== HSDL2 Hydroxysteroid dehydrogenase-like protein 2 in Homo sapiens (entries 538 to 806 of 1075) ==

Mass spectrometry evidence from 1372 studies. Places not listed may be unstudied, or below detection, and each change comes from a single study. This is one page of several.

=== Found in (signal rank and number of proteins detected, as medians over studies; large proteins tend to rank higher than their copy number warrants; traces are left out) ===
Jurkat cells	no. 2000 of 6300 (16 studies, middle half 1500 to 2300)
HCT116 cells	no. 1800 of 5400 (31 studies, middle half 1400 to 2000)
KGN cells	no. 1600 of 4100 (3 studies, 1100 to 1800)
THP-1 cells	no. 1900 of 5900 (12 studies, middle half 1700 to 2600)
gingiva	no. 930 of 1400 (1 study)
liver endothelial cells	no. 2300 of 8400 (1 study)
prefrontal cortex	no. 1000 of 1600 (3 studies, 630 to 1100)
HD-MB03 cells	no. 1600 of 4300 (2 studies, 1500 to 1800)
Ewing sarcoma cells	no. 2100 of 7300 (1 study)
tubulointerstitium	no. 890 of 1300 (1 study)
tonsil	no. 1500 of 3600 (2 studies, 880 to 2100)
vertebra	no. 1900 of 5700 (1 study)
MV4-11 cells	no. 2000 of 6300 (6 studies, 1600 to 2800)
LNCaP-abl cells	no. 1100 of 1900 (1 study)
triple-negative breast cancer cells	no. 1200 of 2300 (1 study)
MM6 cells	no. 1900 of 5900 (1 study)
EGI-1 cells	no. 1900 of 5800 (1 study)
macrophages	no. 1500 of 3600 (2 studies, 1400 to 1600)
monocytes (Homo sapiens with Zika virus)	no. 1300 of 2800 (1 study)
dental pulp stem cells	no. 1700 of 4400 (1 study)
CD8+ T cell clones	no. 1300 of 2800 (1 study)
skull	no. 1800 of 5100 (1 study)
ventricular zone	no. 1300 of 2600 (1 study)
KMS-34 cells	no. 1700 of 4700 (1 study)
Caki-1 cells	no. 1200 of 2200 (3 studies, 840 to 1700)
SNU-C5 cells	no. 2200 of 8000 (1 study)
skin mast cells	no. 1400 of 2900 (1 study)
SH-SY5Y cells	no. 2200 of 7500 (13 studies, middle half 1900 to 2500)
adipose-derived stem cells	no. 1400 of 3100 (1 study)
naive T cells	no. 1900 of 5400 (1 study)
bone marrow mesenchymal stem cells	no. 1900 of 5500 (2 studies, 1400 to 2300)
patient-derived glioblastoma cells	no. 1600 of 4100 (1 study)
gingival crevicular fluid (Homo sapiens with microbial community)	no. 1300 of 2500 (1 study)
HUVEC	no. 2000 of 6300 (6 studies, 1300 to 3400)
SUM159PT cells	no. 1900 of 5600 (5 studies, 760 to 2100)
duodenum	no. 980 of 1500 (1 study)
SCC-25 cells	no. 1500 of 3300 (1 study)
BT40 cells	no. 1700 of 4600 (1 study)
blood outgrowth endothelial cells	no. 2300 of 8300 (1 study)
UT-7 cells	no. 2000 of 5900 (1 study)
MO3.13 cells	no. 1300 of 2400 (2 studies, 1000 to 1500)
brain endothelial cells	no. 2400 of 8500 (1 study)
OCI-AML3 cells	no. 1700 of 4300 (3 studies, 1400 to 2200)
Flp-In T-REx 293 cells	no. 2300 of 8300 (1 study)
SW1990 cells	no. 2200 of 7000 (1 study)
oral squamous cell carcinoma	no. 1700 of 4600 (1 study)
iPSC-derived podocytes	no. 1500 of 3400 (1 study)
gastric tumor tissue immune cells	no. 1000 of 1600 (1 study)
BLM cells	no. 2300 of 7700 (1 study)
H1299 cells	no. 2200 of 7300 (3 studies, 2000 to 3400)
anus	no. 1300 of 2600 (1 study)
conventional CD4+ T cells	no. 1400 of 3000 (1 study)
kidney endothelial cells	no. 2400 of 8500 (1 study)
coronary artery smooth muscle cells	no. 1600 of 3600 (2 studies, 1400 to 1800)
BE(2)-C cells	no. 1900 of 5400 (2 studies, 1600 to 2200)
iris	no. 1400 of 2800 (1 study)
KARPAS-45 cells	no. 1500 of 3400 (1 study)
MCF7-TR cells	no. 1500 of 3100 (1 study)
SW48 cells	no. 1500 of 3400 (1 study)
germinal vesicle oocytes	no. 2000 of 6000 (1 study)
OE33 cells	no. 1800 of 4600 (2 studies, 540 to 3000)
intermediate monocytes	no. 1700 of 4100 (1 study)
SUIT-2.028 cells	no. 1100 of 1700 (1 study)
A2780 cells	no. 2100 of 6100 (4 studies, 1100 to 2400)
myotubes	no. 1300 of 2500 (3 studies, 590 to 1900)
WM239A cells	no. 2200 of 7200 (1 study)
cardiac endothelial cells	no. 2400 of 8400 (1 study)
OCI-AML2 cells	no. 1900 of 5200 (2 studies, 1900 to 2000)
lymph node	no. 1200 of 2000 (1 study)
HK-2 cells	no. 1800 of 4600 (2 studies, 820 to 2800)
MFM223 and MDA-MB-231 cells	no. 2200 of 6900 (1 study)
HFFF-TERT fibroblasts (Homo sapiens with human cytomegalovirus)	no. 2000 of 5800 (1 study)
SUIT-2 cells	no. 1300 of 2300 (2 studies, 1200 to 1400)
meninges	no. 1400 of 2800 (2 studies, 960 to 1900)
CHME3 cells	no. 1700 of 3800 (1 study)
lung endothelial cells	no. 2500 of 8500 (1 study)
UPMD2 cells	no. 1500 of 3200 (1 study)
brain microvascular endothelial cells	no. 1900 of 4900 (5 studies, 1300 to 2100)
bile duct	no. 1800 of 4600 (1 study)
fibroblastic foci	no. 1400 of 2700 (1 study)
regulatory T cells	no. 1500 of 3100 (1 study)
meningioma	no. 1300 of 2100 (1 study)
Panc 10.05 cells	no. 2000 of 5500 (1 study)
MOLM-13 cells	no. 2400 of 7600 (2 studies, 2300 to 2500)
H1944 cells	no. 1400 of 2700 (1 study)
ovarian tumor	no. 2400 of 7300 (3 studies, 980 to 2700)
COR-L24 cells	no. 2600 of 8500 (1 study)
Hs 766T cells	no. 1400 of 2700 (1 study)
Flp-In 293 cells	no. 2400 of 7700 (1 study)
iPSC-derived midbrain dopaminergic neurons	no. 2300 of 6800 (2 studies, 2200 to 2400)
NCI-H1650 cells	no. 1600 of 3300 (1 study)
HPAF-II cells	no. 1700 of 3800 (2 studies)
OCI-AML5 cells	no. 2100 of 5900 (1 study)
KG-1a cells	no. 2200 of 6000 (1 study)
bronchial epithelial cells (Homo sapiens with Severe acute respiratory syndrome-related coronavirus)	no. 2100 of 5400 (1 study)
foreskin fibroblasts	no. 1500 of 3000 (3 studies, 1100 to 1700)
urine	no. 1300 of 2300 (1 study)
Mast97 cells	no. 2600 of 8700 (1 study)
HFF-1 cells (Homo sapiens with Monkeypox virus)	no. 1600 of 3000 (1 study)
JeKo-1 cells	no. 2100 of 5500 (1 study)
thrombus	no. 1400 of 2300 (1 study)
BEAS-2B cells	no. 2000 of 5100 (2 studies, 1300 to 2800)
Ramos cells	no. 2100 of 5500 (4 studies, 1600 to 2400)
NBL-S cells	no. 1800 of 3900 (1 study)
umbilical vein endothelial cells	no. 2100 of 5600 (4 studies, 1800 to 3300)
skin	no. 1700 of 3600 (8 studies, middle half 1400 to 2000)
brainstem organoids	no. 1600 of 3000 (1 study)
MOLT-16 cells	no. 1700 of 3400 (1 study)
A673 cells	no. 2200 of 5900 (2 studies, 1600 to 2900)
HSB-2 cells	no. 1700 of 3300 (1 study)
myoblasts	no. 1500 of 2700 (2 studies, 1200 to 1800)
HEL92.1.7 cells	no. 2200 of 5800 (1 study)
infrarenal aorta	no. 1400 of 2300 (1 study)
SCC13 cells	no. 1900 of 4400 (1 study)
femoral artery	no. 1800 of 3600 (1 study)
pluripotent stem cell-derived neurons	no. 1900 of 4100 (1 study)
WM-266-4 cells	no. 1500 of 2500 (1 study)
AC16 cells	no. 2400 of 6500 (2 studies, 2100 to 2700)
HPNE cells	no. 2100 of 4900 (1 study)
2-cell embryo	no. 2300 of 6100 (1 study)
SU-DIPGXIII cells	no. 1500 of 2600 (1 study)
ACHN cells	no. 1800 of 3400 (1 study)
cortical neurons	no. 1400 of 2200 (1 study)
lung microvascular endothelial cells	no. 2000 of 4600 (1 study)
AMO-1 cells	no. 1900 of 3900 (2 studies, 1800 to 2000)
KBM-7 cells	no. 2600 of 7500 (1 study)
colon submucosa/wall	no. 1700 of 3000 (1 study)
BT-474 cells	no. 2300 of 5800 (4 studies, 1300 to 2800)
meibomian gland carcinoma cells	no. 1800 of 3800 (1 study)
WaGa cells (Homo sapiens with Merkel cell polyomavirus)	no. 2000 of 4200 (1 study)
trophectoderm-like cells	no. 2800 of 8600 (1 study)
U937 cells	no. 2200 of 5400 (6 studies, 1400 to 3000)
PLB-985 cells	no. 2300 of 5900 (1 study)
internal thoracic artery endothelial cells	no. 1700 of 3000 (1 study)
NCI-H929 cells	no. 2800 of 8500 (1 study)
LPS141 cells	no. 2500 of 6600 (1 study)
blastocyst	no. 2300 of 5800 (1 study)
induced neurons	no. 2700 of 7600 (3 studies, 2000 to 3200)
UPMM3 cells	no. 1800 of 3200 (1 study)
NCI-H2030 cells	no. 2300 of 5600 (2 studies, 1700 to 3000)
glomerulus	no. 1700 of 2900 (2 studies, 1200 to 2100)
HFE145 cells	no. 1500 of 2400 (1 study)
RPTEC/TERT1 cells	no. 1800 of 3300 (2 studies)
entorhinal cortex	no. 2200 of 4800 (1 study)
bone marrow leukemic blasts	no. 1500 of 2200 (1 study)
ML-2 cells	no. 2400 of 5800 (1 study)
BJ-5ta cells	no. 2500 of 6400 (1 study)
hematopoietic stem cells	no. 1900 of 3500 (1 study)
naive pluripotent stem cells	no. 2100 of 4300 (1 study)
endothelial cells	no. 2100 of 4300 (1 study)
esophageal epithelium	no. 1600 of 2500 (1 study)
OPM-2 cells	no. 2800 of 8100 (1 study)
ACH-3P cells	no. 1600 of 2600 (1 study)
stem cell-derived cerebral organoids	no. 2400 of 5600 (1 study)
colon cancer cells	no. 2500 of 6100 (1 study)
coronary artery endothelial cells	no. 2200 of 4700 (3 studies, 1100 to 2500)
ERα-CALUX cells	no. 2200 of 4700 (1 study)
dermis	no. 1600 of 2500 (2 studies, 1400 to 1800)
A1847 cells	no. 2100 of 4400 (1 study)
myoblasts (Homo sapiens with Zika virus)	no. 1800 of 3300 (1 study)
aortic valve	no. 2000 of 3800 (1 study)
PeTa cells	no. 2000 of 3700 (1 study)
cardiac fibroblasts	no. 1800 of 3200 (2 studies, 1600 to 2100)
SK-MEL-147 cells	no. 2900 of 8000 (1 study)
MKL-1 cells (Homo sapiens with Merkel cell polyomavirus)	no. 2100 of 3900 (1 study)
T cells	no. 2000 of 3700 (7 studies, 340 to 2500)
OVSAHO cells	no. 2300 of 5000 (1 study)
hESC-derived organoids	no. 2800 of 7200 (1 study)
NCH82 cells	no. 1700 of 2600 (1 study)
OMM2.3 cells	no. 1900 of 3300 (1 study)
HT-1080 cells	no. 2400 of 5000 (5 studies, 1800 to 2500)
medulloblastoma	no. 2900 of 7700 (2 studies, 2100 to 3800)
LOUCY cells	no. 2000 of 3600 (1 study)
CCRF-CEM cells	no. 2000 of 3600 (1 study)
451Lu cells	no. 2100 of 4000 (1 study)
cartilage chondrocytes	no. 1900 of 3100 (1 study)
SK-HEP-1 cells	no. 2000 of 3600 (1 study)
dermal lymphatic endothelial cells	no. 2300 of 4600 (1 study)
NIH:OVCAR-3 cells	no. 2400 of 4900 (1 study)
MEG-01 cells	no. 2900 of 7300 (2 studies, 1500 to 4200)
bone marrow mesenchymal progenitor cells	no. 2000 of 3500 (1 study)
low-density neutrophils	no. 1900 of 3200 (1 study)
NB4 cells	no. 2400 of 4900 (2 studies, 2000 to 2800)
trophectoderm stem cells	no. 1900 of 3000 (1 study)
H1975 cells	no. 1900 of 3000 (1 study)
LUHMES cells	no. 2300 of 4700 (2 studies, 1900 to 2800)
RS4;11 cells	no. 2600 of 5800 (1 study)
H226 cells	no. 1900 of 3100 (1 study)
ME-1 cells	no. 2600 of 5800 (1 study)
EA.hy926 cells	no. 3100 of 7900 (2 studies, 2000 to 4100)
EOL-1 cells	no. 2600 of 5900 (1 study)
RCC4 cells	no. 2800 of 6300 (1 study)
Caki-2 cells	no. 2000 of 3300 (1 study)
KCNR cells	no. 3200 of 8700 (1 study)
Kasumi-1 cells	no. 2300 of 4500 (3 studies, 2200 to 2300)
embryoid bodies	no. 3000 of 7200 (1 study)
CD8+ T cells	no. 1800 of 2600 (3 studies, 660 to 1900)
sonicate fluid	no. 1800 of 2700 (1 study)
perirhinal cortex	no. 2500 of 4900 (1 study)
RERF-LC-KJ cells	no. 2000 of 3300 (1 study)
intracellular in epithelial cells (Pseudomonas aeruginosa with Homo sapiens)	no. 2300 of 4200 (1 study)
bone marrow stromal stem cells	no. 2100 of 3700 (1 study)
UPMM2 cells	no. 1900 of 3000 (1 study)
double-positive cells	no. 2700 of 5800 (1 study)
iPS cells	no. 3000 of 7100 (2 studies, 2700 to 3400)
ES-2 cells	no. 2500 of 4800 (1 study)
SUP-T1 cells	no. 2000 of 3100 (1 study)
HEK293 Flp-In cells	no. 3300 of 8400 (1 study)
imBMEP-A cells	no. 2100 of 3500 (1 study)
2102Ep cells	no. 2100 of 3200 (1 study)
MAST109 cells	no. 3400 of 8700 (1 study)
induced pluripotent stem cells	no. 3200 of 7700 (15 studies, middle half 2500 to 3700)
LN-229 cells	no. 2000 of 2900 (1 study)
ECRF24 cells	no. 2100 of 3300 (1 study)
HGEK-16 gingival keratinocytes	no. 2100 of 3100 (1 study)
HGEK-16 gingival keratinocytes (Homo sapiens with Aggregatibacter aphrophilus)	no. 2200 of 3300 (1 study)
A549 cells (Homo sapiens with Simian adenovirus Y25 with Severe acute respiratory syndrome coronavirus 2)	no. 3000 of 6400 (1 study)
iPSC-derived midbrain progenitor cells	no. 3100 of 6700 (1 study)
HGEK-16 gingival keratinocytes (Homo sapiens with Aggregatibacter actinomycetemcomitans)	no. 2200 of 3300 (1 study)
carotid atherosclerotic plaque	no. 2500 of 4400 (1 study)
HGEK-16 gingival keratinocytes (Homo sapiens with Aggregatibacter aphrophilus with Aggregatibacter actinomycetemcomitans)	no. 2200 of 3300 (1 study)
HEL cells	no. 2900 of 5500 (1 study)
HPB-ALL cells	no. 2200 of 3200 (1 study)
BeWo b30 cells	no. 2500 of 4000 (1 study)
olfactory mucosa	no. 2300 of 3300 (1 study)
pelvis bone marrow	no. 2900 of 5500 (1 study)
MUTZ-3 cells	no. 2600 of 4200 (1 study)
lentoid bodies	no. 3700 of 8700 (1 study)
ABC-1 cells	no. 2300 of 3300 (1 study)
iPSC-derived dopaminergic neurons	no. 3700 of 8800 (1 study)
skull bone marrow	no. 2700 of 4300 (1 study)
teratoma	no. 2400 of 3400 (1 study)
pheochromocytoma cells	no. 2500 of 3600 (1 study)
HCT-15 cells	no. 3200 of 5900 (2 studies, 2000 to 4300)
neurons	no. 3200 of 5800 (1 study)
SK-N-BE(2) cells	no. 3400 of 6600 (2 studies, 2900 to 3800)
medulloblastoma tumor	no. 3800 of 8300 (1 study)
TIG-3 cells	no. 3400 of 6700 (1 study)
Burkitt lymphoma tumor	no. 2900 of 4900 (1 study)
vertebra bone marrow	no. 3100 of 5400 (1 study)
SKM-1 cells	no. 3400 of 6000 (1 study)
stem cell-derived islets	no. 3000 of 4700 (1 study)
NT2-D1 cells	no. 3000 of 4800 (1 study)
articular chondrocytes	no. 3700 of 7200 (1 study)
SK-N-BE(2)-C cells	no. 3100 of 4700 (1 study)
SET-2 cells	no. 3400 of 5900 (1 study)
UM-UC-3 cells	no. 3200 of 5200 (1 study)
PL-21 cells	no. 3400 of 5700 (1 study)
H9 embryonic stem cells	no. 3100 of 4600 (1 study)
T2 cells	no. 3200 of 4700 (1 study)
pluripotent stem cells	no. 3500 of 5600 (1 study)
HL-60 cells	no. 3600 of 5700 (3 studies, 1600 to 3700)
aortic smooth muscle cells	no. 3600 of 5300 (1 study)
SK-N-BE(2) cells (Homo sapiens with Human alphaherpesvirus 3)	no. 3900 of 5600 (1 study)
iPSC-derived neurons	no. 4400 of 6900 (5 studies, 2600 to 5000)

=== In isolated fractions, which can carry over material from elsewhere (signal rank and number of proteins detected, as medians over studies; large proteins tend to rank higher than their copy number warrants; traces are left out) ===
fibroblasts, mitochondria	no. 97 of 2300 (1 study)
retinal pigment epithelium, mitochondria-enriched fraction	no. 150 of 4100 (1 study)
adipocytes, mitochondria	no. 130 of 2000 (1 study)
HepG2 cells, mitochondria	no. 160 of 1700 (1 study)
SH-SY5Y cells, mitochondria	no. 240 of 3000 (1 study)
DOK cells, migrasomes	no. 210 of 2300 (1 study)
liver, low-speed pellet	no. 280 of 3600 (1 study)
skeletal muscle, mitochondria-enriched fraction	no. 160 of 1100 (1 study)
U2OS cells, mitochondria	no. 240 of 2100 (1 study)
PC-3 cells, membranes	no. 360 of 4600 (1 study)
liver, mitochondria	no. 130 of 480 (1 study)
HEK293T cells, SEC61b-positive ER membrane vesicles	no. 260 of 1700 (1 study)
HEK293T cells, mitochondria	no. 370 of 2800 (3 studies, 310 to 440)
fibroblasts, organelles	no. 590 of 6700 (1 study)